# Proteins co-purifying with YFP-tagged SWP73B from Arabidopsis thaliana seedlings

SWP73B is one of two Arabidopsis homologues of the animal BAF60 subunit of SWI/SNF ATP-dependent chromatin remodelling complexes. Whole three-week-old plants expressing SWP73B-YFP in the swp73b mutant background were extracted, and the fusion protein was captured on GFP-Trap beads. The pull-downs were compared with those from wild-type plants expressing YFP alone, so proteins enriched with the bait are candidate complex partners.

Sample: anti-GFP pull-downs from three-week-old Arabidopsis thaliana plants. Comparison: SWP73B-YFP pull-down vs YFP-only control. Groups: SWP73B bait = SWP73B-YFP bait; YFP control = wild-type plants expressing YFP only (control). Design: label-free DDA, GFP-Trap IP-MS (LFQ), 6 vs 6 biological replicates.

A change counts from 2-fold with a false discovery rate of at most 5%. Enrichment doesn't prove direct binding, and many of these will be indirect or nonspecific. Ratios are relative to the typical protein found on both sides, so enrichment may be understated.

Of 1203 proteins tested, 281 were enriched.

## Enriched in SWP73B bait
gene_name	name	factor	replicates_agreeing
At5g14170	SWI/SNF complex component SNF12 homolog	35000-fold	6/6
SWI3C	SWI/SNF complex subunit SWI3C	3800-fold	3/3
SWI3A	SWI/SNF complex subunit SWI3A	2900-fold	6/6
ARP4	Actin-related protein 4	2700-fold	6/6
SWI3B	SWI/SNF complex subunit SWI3B	2200-fold	3/3
SWI3D	SWI/SNF complex subunit SWI3D	2100-fold	6/6
BRM	ATP-dependent helicase BRM	1400-fold	6/6
AT3G01890.1	SWIB/MDM2 domain superfamily protein	1000-fold	6/6
At4g22320	unknown protein	1000-fold	6/6
SYD	Chromatin structure-remodeling complex protein SYD	380-fold	6/6
AT5G55210.1	unknown protein	180-fold	3/3
At5g17510	unknown protein	94-fold	6/6
At4g31490/At4g31480	Coatomer subunit beta-2	49-fold	3/3
At1g50620	RING/FYVE/PHD zinc finger superfamily protein	29-fold	3/3
AT5G55040	DNA-binding bromodomain-containing protein	28-fold	6/6
AT4G22690	cytochrome P450, family 706, subfamily A, polypeptide 1	25-fold	6/6
TIC110	Protein TIC110, chloroplastic	20-fold	6/6
APA1	Aspartic proteinase A1	19-fold	6/6
At3g52100	RING/FYVE/PHD-type zinc finger family protein	18-fold	6/6
SPHK2	Sphingosine kinase 2	14-fold	3/3
BOU	Mitochondrial carnitine/acylcarnitine carrier-like protein	13-fold	6/6
At1g20670	DNA-binding bromodomain-containing protein	13-fold	3/3
TUBB7	Tubulin beta-7 chain	13-fold	6/6
RPN2	Dolichyl-diphosphooligosaccharide--protein glycosyltransferase subunit 2	12-fold	6/6
RER4	Protein RETICULATA-RELATED 4, chloroplastic	11-fold	6/6
TIC62	Protein TIC 62, chloroplastic	11-fold	6/6
At4g34450	Coatomer subunit gamma	9.1-fold	6/6
ABCF1	ABC transporter F family member 1	8.8-fold	6/6
At1g71500	Rieske (2Fe-2S) domain-containing protein	8.6-fold	6/6
TOC159	Translocase of chloroplast 159, chloroplastic	8.5-fold	3/3
AT5G66420	LOCATED IN: cellular_component unknown	8.4-fold	6/6
At3g59780	Rhodanese/Cell cycle control phosphatase superfamily protein	8.4-fold	6/6
DTC	Mitochondrial dicarboxylate/tricarboxylate transporter DTC	8.2-fold	6/6
At1g23190	Probable phosphoglucomutase, cytoplasmic 1	8.2-fold	6/6
FTSH5	ATP-dependent zinc metalloprotease FTSH 5, chloroplastic	8-fold	6/6
CHR23	Probable ATP-dependent DNA helicase CHR23	7.9-fold	6/6
MPPbeta	Probable mitochondrial-processing peptidase subunit beta, mitochondrial	7.9-fold	6/6
ABCG36/ABCG35	ABC transporter G family member 36	7.8-fold	6/6
TMN9/TMN8	Transmembrane 9 superfamily member 9	7.7-fold	6/6
CRD1	Magnesium-protoporphyrin IX monomethyl ester [oxidative] cyclase, chloroplastic	7.6-fold	6/6
KAS1	3-oxoacyl-[acyl-carrier-protein] synthase I, chloroplastic	7.3-fold	6/6
STR9	Rhodanese-like domain-containing protein 9, chloroplastic	7.2-fold	6/6
CAC3	Acetyl-coenzyme A carboxylase carboxyl transferase subunit alpha, chloroplastic	6.9-fold	6/6
DIM	Delta(24)-sterol reductase	6.9-fold	6/6
HSP90-5	Heat shock protein 90-5, chloroplastic	6.9-fold	6/6
MPPalpha1/MPPalpha2	Probable mitochondrial-processing peptidase subunit alpha-1, mitochondrial	6.8-fold	6/6
PGRL1A	PGR5-like protein 1A, chloroplastic	6.7-fold	6/6
STR4	Rhodanese-like domain-containing protein 4, chloroplastic	6.7-fold	6/6
ERD7	Protein EARLY-RESPONSIVE TO DEHYDRATION 7, chloroplastic	6.6-fold	3/3
HCF244	Protein HIGH CHLOROPHYLL FLUORESCENCE PHENOTYPE 244, chloroplastic	6.6-fold	6/6
RPN1A/RPN1B	26S proteasome non-ATPase regulatory subunit 2 homolog A	6.5-fold	6/6
PAP2	Probable plastid-lipid-associated protein 2, chloroplastic	6.5-fold	3/3
CHC2	Clathrin heavy chain 2	6.4-fold	6/6
P5CSA	Delta-1-pyrroline-5-carboxylate synthase A	6.4-fold	6/6
psaJ	Photosystem I reaction center subunit IX	6.3-fold	6/6
APT1	Adenine phosphoribosyltransferase 1, chloroplastic	6.3-fold	3/3
FTSZ2-1/FTSZ2-2	Cell division protein FtsZ homolog 2-1, chloroplastic	6.3-fold	6/6
MPT3	Mitochondrial phosphate carrier protein 3, mitochondrial	6.3-fold	6/6
ndhH	NAD(P)H-quinone oxidoreductase subunit H, chloroplastic	6.1-fold	6/6
LOX2	Lipoxygenase 2, chloroplastic	6-fold	6/6
LHCB1.3	Chlorophyll a-b binding protein 1, chloroplastic	5.8-fold	6/6
CCT6A	T-complex protein 1 subunit zeta 1	5.8-fold	6/6
petD	Cytochrome b6-f complex subunit 4	5.7-fold	6/6
SEC31B	Protein transport protein SEC31 homolog B	5.6-fold	6/6
CNX1	Calnexin homolog 1	5.6-fold	6/6
AMY3	Alpha-amylase 3, chloroplastic	5.6-fold	6/6
At5g05010	Coatomer subunit delta	5.6-fold	6/6
VHA-H	V-type proton ATPase subunit H	5.5-fold	3/3
AT5G38660	acclimation of photosynthesis to environment	5.4-fold	6/6
At2g21390/At1g62020	Coatomer subunit alpha-2	5.4-fold	6/6
AT1G45201.1	triacylglycerol lipase-like 1	5.4-fold	3/3
PHB3/PHB4	Prohibitin-3, mitochondrial	5.3-fold	6/6
RPT2A/RPT2B	26S proteasome regulatory subunit 4 homolog A	5.2-fold	6/6
SVR3	Putative elongation factor TypA-like SVR3, chloroplastic	5.1-fold	3/3
CLPR3	ATP-dependent Clp protease proteolytic subunit-related protein 3, chloroplastic	5.1-fold	6/6
PUMP1	Mitochondrial uncoupling protein 1	4.9-fold	3/3
PORC	Protochlorophyllide reductase C, chloroplastic	4.9-fold	6/6
RPT4B	26S proteasome regulatory subunit S10B homolog B	4.8-fold	6/6
CCD1	Carotenoid 9,10(9',10')-cleavage dioxygenase 1	4.8-fold	6/6
AT3G61870	unknown protein	4.7-fold	6/6
OHP1	Light-harvesting complex-like protein OHP1, chloroplastic	4.7-fold	3/3
At1g52360	Coatomer subunit beta'-2	4.7-fold	6/6
LACS4	Long chain acyl-CoA synthetase 4	4.7-fold	6/6
At5g13450	ATP synthase subunit O, mitochondrial	4.6-fold	6/6
ASP2	Aspartate aminotransferase, cytoplasmic isozyme 1	4.6-fold	6/6
VTE3	2-methyl-6-phytyl-1,4-hydroquinone methyltransferase, chloroplastic	4.6-fold	6/6
RACK1C	Small ribosomal subunit protein RACK1x	4.6-fold	3/3
TIP2-1	Aquaporin TIP2-1	4.5-fold	6/6
CHLM	Magnesium protoporphyrin IX methyltransferase, chloroplastic	4.5-fold	6/6
CBR1	NADH--cytochrome b5 reductase 1	4.5-fold	3/3
NSF	Vesicle-fusing ATPase	4.5-fold	3/3
At3g62120	Proline--tRNA ligase, cytoplasmic	4.5-fold	3/3
CYP74A	Allene oxide synthase, chloroplastic	4.4-fold	6/6
FTSH2	ATP-dependent zinc metalloprotease FTSH 2, chloroplastic	4.3-fold	6/6
CURT1B	Protein CURVATURE THYLAKOID 1B, chloroplastic	4.3-fold	6/6
RPT3	26S proteasome regulatory subunit 6B homolog	4.2-fold	6/6
atpI	ATP synthase subunit a, chloroplastic	4.2-fold	6/6
TUBB5	Tubulin beta-5 chain	4.1-fold	6/6
RD21A	Cysteine proteinase RD21A	4.1-fold	6/6
RABB1C	Ras-related protein RABB1c	4-fold	6/6
IDH1	Isocitrate dehydrogenase [NAD] regulatory subunit 1, mitochondrial	4-fold	3/3
AT1G45201.2	triacylglycerol lipase-like 1	4-fold	3/3
PGDH1	D-3-phosphoglycerate dehydrogenase 1, chloroplastic	3.9-fold	5/6
MIRO1	Mitochondrial Rho GTPase 1	3.9-fold	3/3
VSR4/VSR3	Vacuolar-sorting receptor 4	3.9-fold	6/6
APXT	L-ascorbate peroxidase T, chloroplastic	3.9-fold	6/6
ACR11	ACT domain-containing protein ACR11	3.9-fold	6/6
KPNB1	Importin subunit beta-1	3.8-fold	3/3
STN7	Serine/threonine-protein kinase STN7, chloroplastic	3.8-fold	3/3
At2g20360	NADH dehydrogenase [ubiquinone] 1 alpha subcomplex subunit 9, mitochondrial	3.8-fold	6/6
AOC2	Allene oxide cyclase 2, chloroplastic	3.8-fold	6/6
At4g31480	Coatomer subunit beta-1	3.7-fold	3/3
SAR1B	Small COPII coat GTPase SAR1B	3.7-fold	3/3
ATP4	ATP synthase protein MI25	3.7-fold	6/6
RPT1A	26S proteasome regulatory subunit 7 homolog A	3.6-fold	6/6
CYP73A5	Trans-cinnamate 4-monooxygenase	3.6-fold	3/3
OST48	Dolichyl-diphosphooligosaccharide--protein glycosyltransferase 48 kDa subunit	3.6-fold	6/6
CCT8	T-complex protein 1 subunit theta	3.5-fold	6/6
OEP161	Outer envelope pore protein 16-1, chloroplastic	3.5-fold	6/6
At1g54780	UPF0603 protein At1g54780, chloroplastic	3.5-fold	6/6
HXK1	Hexokinase-1	3.5-fold	3/3
accD	Acetyl-coenzyme A carboxylase carboxyl transferase subunit beta, chloroplastic	3.5-fold	6/6
YMF19	ATP synthase protein YMF19	3.4-fold	6/6
PAT	Bifunctional aspartate aminotransferase and glutamate/aspartate-prephenate aminotransferase	3.4-fold	6/6
DIT1	Dicarboxylate transporter 1, chloroplastic	3.4-fold	6/6
TUBB4	Tubulin beta-4 chain	3.4-fold	6/6
STR10	Rhodanese-like domain-containing protein 10	3.4-fold	3/3
GRF8	14-3-3-like protein G-BOX factor 14 kappa	3.4-fold	3/3
LHCB2.2	Chlorophyll a-b binding protein 2.2, chloroplastic	3.4-fold	6/6
BASS2	Sodium/pyruvate cotransporter BASS2, chloroplastic	3.4-fold	4/5
At4g30010	unknown protein	3.4-fold	6/6
RPN6	26S proteasome non-ATPase regulatory subunit 11 homolog	3.3-fold	6/6
RABH1B/RABH1A/RABH1E/…	Ras-related protein RABH1b	3.3-fold	6/6
VDAC2	Mitochondrial outer membrane protein porin 2	3.3-fold	6/6
RPN3A	26S proteasome non-ATPase regulatory subunit 3 homolog A	3.3-fold	6/6
DIT2-1	Dicarboxylate transporter 2.1, chloroplastic	3.3-fold	6/6
RPT5A/RPT5B	26S proteasome regulatory subunit 6A homolog A	3.3-fold	5/6
DHS2	Phospho-2-dehydro-3-deoxyheptonate aldolase 2, chloroplastic	3.3-fold	6/6
LHCA2	Photosystem I chlorophyll a/b-binding protein 2, chloroplastic	3.3-fold	6/6
AHA11	ATPase 11, plasma membrane-type	3.3-fold	3/3
At1g54500	Rubredoxin-like superfamily protein	3.2-fold	6/6
HSP90-7	Endoplasmin homolog	3.2-fold	6/6
petB	Cytochrome b6	3.2-fold	6/6
LRR-RLK	Probable leucine-rich repeat receptor-like serine/threonine-protein kinase At3g14840	3.2-fold	6/6
CHLG	Chlorophyll synthase, chloroplastic	3.2-fold	6/6
CEQORH	Chloroplast envelope quinone oxidoreductase homolog	3.1-fold	6/6
LHCB4.1	Chlorophyll a-b binding protein CP29.1, chloroplastic	3.1-fold	6/6
ABCE2	ABC transporter E family member 2	3.1-fold	6/6
At2g30930	unknown protein	3.1-fold	6/6
TIF3A1	Eukaryotic translation initiation factor 3 subunit A	3.1-fold	6/6
SSL12	Protein STRICTOSIDINE SYNTHASE-LIKE 12	3-fold	6/6
AT1G52510	alpha/beta-Hydrolases superfamily protein	3-fold	6/6
CYS1	Cysteine proteinase inhibitor 1	3-fold	6/6
FDH	3-ketoacyl-CoA synthase 10	2.9-fold	3/3
PSBS	Photosystem II 22 kDa protein, chloroplastic	2.9-fold	6/6
RHM1	Trifunctional UDP-glucose 4,6-dehydratase/UDP-4-keto-6-deoxy-D-glucose 3,5-epimerase/UDP-4-keto-L-rhamnose-reductase RHM1	2.9-fold	6/6
At1g22410	Class-II DAHP synthetase family protein	2.9-fold	3/3
PHB2/PHB1	Prohibitin-2, mitochondrial	2.9-fold	6/6
CYTB5-D	Cytochrome B5 isoform D	2.9-fold	5/6
PAP1	Probable plastid-lipid-associated protein 1, chloroplastic	2.9-fold	6/6
ATPC	ATP synthase subunit gamma, mitochondrial	2.9-fold	6/6
ACR12	ACT domain-containing protein ACR12	2.8-fold	6/6
CYSC1	Bifunctional L-3-cyanoalanine synthase/cysteine synthase C1, mitochondrial	2.8-fold	6/6
TUBB9	Tubulin beta-9 chain	2.8-fold	6/6
VHA-a3	V-type proton ATPase subunit a3	2.8-fold	6/6
AT2G23670.1	homolog of Synechocystis YCF37	2.8-fold	3/3
GSTF6	Glutathione S-transferase F6	2.8-fold	6/6
TIF3E1	Eukaryotic translation initiation factor 3 subunit E	2.8-fold	3/3
GAMMA-ADR	AP-1 complex subunit gamma-1	2.8-fold	3/3
VDAC3	Mitochondrial outer membrane protein porin 3	2.8-fold	6/6
CCT4	T-complex protein 1 subunit delta	2.7-fold	6/6
AT3G53990.1	Adenine nucleotide alpha hydrolases-like superfamily protein	2.7-fold	3/3
PP2AA3	Serine/threonine-protein phosphatase 2A 65 kDa regulatory subunit A gamma isoform	2.7-fold	6/6
petA	Cytochrome f	2.7-fold	6/6
AT3G28300.1	Protein of unknown function (DUF677)	2.7-fold	6/6
CYC1-1	Cytochrome c1 1, heme protein, mitochondrial	2.6-fold	6/6
At5g58330	Malate dehydrogenase [NADP], chloroplastic	2.6-fold	3/3
AT1G76380	DNA-binding bromodomain-containing protein	2.6-fold	6/6
APS1	ATP sulfurylase 1, chloroplastic	2.6-fold	6/6
At4g12830	alpha/beta-Hydrolases superfamily protein	2.6-fold	6/6
At1g42960	expressed protein localized to the inner membrane of the chloroplast.	2.6-fold	5/6
FDH1	Formate dehydrogenase, chloroplastic/mitochondrial	2.6-fold	6/6
APX3	L-ascorbate peroxidase 3	2.6-fold	6/6
TOC75-3	Protein TOC75-3, chloroplastic	2.6-fold	5/6
At3g58610	Ketol-acid reductoisomerase, chloroplastic	2.5-fold	3/3
NAD7	NADH dehydrogenase [ubiquinone] iron-sulfur protein 2	2.5-fold	6/6
AT2G34250	SecY protein transport family protein	2.5-fold	6/6
LHCA3	Photosystem I chlorophyll a/b-binding protein 3-1, chloroplastic	2.5-fold	6/6
At5g02940	Putative ion channel POLLUX-like 1	2.5-fold	3/3
LHCA4	Chlorophyll a-b binding protein 4, chloroplastic	2.5-fold	6/6
At5g48790	Domain of unknown function (DUF1995)	2.5-fold	3/3
At1g14345	NAD(P)-linked oxidoreductase superfamily protein	2.5-fold	6/6
AOC1	Allene oxide cyclase 1, chloroplastic	2.5-fold	6/6
SHM4	Serine hydroxymethyltransferase 4	2.5-fold	3/3
ACA4	Calcium-transporting ATPase 4, plasma membrane-type	2.5-fold	6/6
GRXC2	Glutaredoxin-C2	2.5-fold	3/3
VAMP721/VAMP722/VAMP726/…	Vesicle-associated membrane protein 721	2.4-fold	6/6
At2g28430	unknown protein	2.4-fold	6/6
AAC1	ADP,ATP carrier protein 1, mitochondrial	2.4-fold	6/6
RPN2A	26S proteasome non-ATPase regulatory subunit 1 homolog A	2.4-fold	5/6
OSCA3.1	Hyperosmolality-gated Ca2+ permeable channel 3.1	2.4-fold	6/6
KLCR1	Protein KINESIN LIGHT CHAIN-RELATED 1	2.4-fold	6/6
RPN7	26S proteasome non-ATPase regulatory subunit 6 homolog	2.4-fold	6/6
LHCA1	Chlorophyll a-b binding protein 6, chloroplastic	2.4-fold	6/6
PSAK	Photosystem I reaction center subunit psaK, chloroplastic	2.4-fold	6/6
At4g32260	ATPase, F0 complex, subunit B/B, bacterial/chloroplast	2.4-fold	6/6
NCL	Sodium/calcium exchanger NCL	2.4-fold	6/6
AT1G50010	tubulin alpha-2 chain	2.4-fold	6/6
AT1G74730.1	Protein of unknown function (DUF1118)	2.4-fold	6/6
SYT1	Synaptotagmin-1	2.4-fold	6/6
CHUP1	Protein CHUP1, chloroplastic	2.4-fold	3/3
PORB/PORA	Protochlorophyllide reductase B, chloroplastic	2.3-fold	6/6
CLPC1/CLPC2	Chaperone protein ClpC1, chloroplastic	2.3-fold	6/6
ABCG11	ABC transporter G family member 11	2.3-fold	6/6
RABE1C/RABE1D/RABE1E	Ras-related protein RABE1c	2.3-fold	6/6
AT5G19780.1	tubulin alpha-5	2.3-fold	6/6
AT5G08050.1	Protein of unknown function (DUF1118)	2.3-fold	6/6
atpF	ATP synthase subunit b, chloroplastic	2.3-fold	6/6
PAP13	Probable plastid-lipid-associated protein 13, chloroplastic	2.3-fold	6/6
CBSX3	CBS domain-containing protein CBSX3, mitochondrial	2.3-fold	6/6
PSAG	Photosystem I reaction center subunit V, chloroplastic	2.2-fold	6/6
TUBB6	Tubulin beta-6 chain	2.2-fold	6/6
UCR1-1/UCR1-2	Cytochrome b-c1 complex subunit Rieske-1, mitochondrial	2.2-fold	6/6
AT2G34420.1	photosystem II light harvesting complex gene B1B2	2.2-fold	6/6
At1g70730	Probable phosphoglucomutase, cytoplasmic 2	2.2-fold	6/6
FTSH8	ATP-dependent zinc metalloprotease FTSH 8, chloroplastic	2.2-fold	6/6
At3g62530	ARM repeat superfamily protein	2.2-fold	6/6
AT1G15140.1	FAD/NAD(P)-binding oxidoreductase	2.2-fold	5/6
At2g05310	unknown protein	2.2-fold	6/6
COX2	Cytochrome c oxidase subunit 2	2.2-fold	5/6
TUBA6	Tubulin alpha-6 chain	2.2-fold	6/6
SMT2	24-methylenesterol C-methyltransferase 2	2.2-fold	6/6
CURT1A	Protein CURVATURE THYLAKOID 1A, chloroplastic	2.1-fold	6/6
LHCB3	Chlorophyll a-b binding protein 3, chloroplastic	2.1-fold	6/6
OHP2	Light-harvesting complex-like protein OHP2, chloroplastic	2.1-fold	6/6
TPT	Triose phosphate/phosphate translocator TPT, chloroplastic	2.1-fold	5/6
PECT1	Ethanolamine-phosphate cytidylyltransferase	2.1-fold	6/6
CCT1	T-complex protein 1 subunit alpha	2.1-fold	6/6
AT5G37360.1	unknown protein	2.1-fold	6/6
TIF3F1	Eukaryotic translation initiation factor 3 subunit F	2.1-fold	5/5
psaB	Photosystem I P700 chlorophyll a apoprotein A2	2-fold	6/6
GAPB	Glyceraldehyde-3-phosphate dehydrogenase GAPB, chloroplastic	2-fold	6/6
CYC1-2/CYC1-1	Cytochrome c1 2, heme protein, mitochondrial	2-fold	3/3
AT2G34430.1	light-harvesting chlorophyll-protein complex II subunit B1	2-fold	6/6
RPT6A/RPT6B	26S proteasome regulatory subunit 8 homolog A	2-fold	6/6
At5g25940	early nodulin-related	2-fold	5/6
AMC4	Metacaspase-4	2-fold	3/3
CHLP	Geranylgeranyl diphosphate reductase, chloroplastic	2-fold	6/6

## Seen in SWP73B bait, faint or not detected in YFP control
gene	description	replicates_detected
LFR	Armadillo repeat-containing protein LFR	6/6
TIM8	Mitochondrial import inner membrane translocase subunit TIM8	6/6
PSAO	Photosystem I subunit O	6/6
GIF2/GIF3	GRF1-interacting factor 2	6/6
GLN1-2/GLN1-3	Glutamine synthetase cytosolic isozyme 1-2	6/6
OVA6	Proline--tRNA ligase, chloroplastic/mitochondrial	6/6
TIM13	Mitochondrial import inner membrane translocase subunit TIM13	6/6
clpP1	Chloroplastic ATP-dependent Clp protease proteolytic subunit 1	6/6
SCY1	Preprotein translocase subunit SCY1, chloroplastic	6/6
At2g21160	Translocon-associated protein subunit alpha	6/6
PAT1	Anthranilate phosphoribosyltransferase, chloroplastic	6/6
FTSZ1	Cell division protein FtsZ homolog 1, chloroplastic	6/6
At5g11560	catalytics	6/6
FZL	Probable transmembrane GTPase FZO-like, chloroplastic	6/6
PP2AA2/PP2AA1	Serine/threonine-protein phosphatase 2A 65 kDa regulatory subunit A beta isoform	6/6
At5g39410	Probable mitochondrial saccharopine dehydrogenase-like oxidoreductase At5g39410	6/6
RHD3	Protein ROOT HAIR DEFECTIVE 3	6/6
SOQ1	Protein SUPPRESSOR OF QUENCHING 1, chloroplastic	6/6
PLGG1	Plastidal glycolate/glycerate translocator 1, chloroplastic	6/6
PPT1	Phosphoenolpyruvate/phosphate translocator 1, chloroplastic	6/6
At4g27700	Rhodanese-like domain-containing protein 14, chloroplastic	6/6
At1g64710	Alcohol dehydrogenase-like 4	6/6
At1g10510	RNI-like superfamily protein	6/6
EMB2761	Threonine--tRNA ligase, chloroplastic/mitochondrial 2	5/6
At3g20280	PHD finger protein At3g20280	6/6
AT4G17140.1	pleckstrin homology (PH) domain-containing protein	6/6
GGP1	Gamma-glutamyl peptidase 1	6/6
At5g16010	3-oxo-5-alpha-steroid 4-dehydrogenase family protein	6/6
PUX10	Plant UBX domain-containing protein 10	6/6
SDH6	Succinate dehydrogenase subunit 6, mitochondrial	6/6
CHLH	Magnesium-chelatase subunit ChlH, chloroplastic	6/6
ndhU	NAD(P)H-quinone oxidoreductase subunit U, chloroplastic	5/6
MKK2	Mitogen-activated protein kinase kinase 2	6/6

The most enriched proteins make up a SWI/SNF assembly: all four SWI3 paralogues, the BRM and SYD ATPases, ARP4, the other BAF60 homologue SWP73A, and bromodomain-containing proteins. Plastid, ER and coatomer proteins enriched only a few- to a few dozen-fold further down are more likely nonspecific background than genuine partners.